## PC 22:5_22:5

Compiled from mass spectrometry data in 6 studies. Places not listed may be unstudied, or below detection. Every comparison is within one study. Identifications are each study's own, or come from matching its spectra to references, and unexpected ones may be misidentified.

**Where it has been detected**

* MIA PaCa-2 cells (Homo sapiens) — 1 study
* adrenal gland (Mus musculus) — 1 study
* testis (Mus musculus) — 1 study
* liver (Mus musculus) — 1 study
* heart (Mus musculus) — 1 study
* bone marrow-derived macrophages (Mus musculus) — 1 study

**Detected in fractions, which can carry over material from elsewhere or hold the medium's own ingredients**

* skeletal muscle, mitochondria (Mus musculus) — 1 study

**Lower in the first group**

* Fads2 knockout vs wild type — testis of 8-10 week old male C57BL/6J mice — 11× (n=3)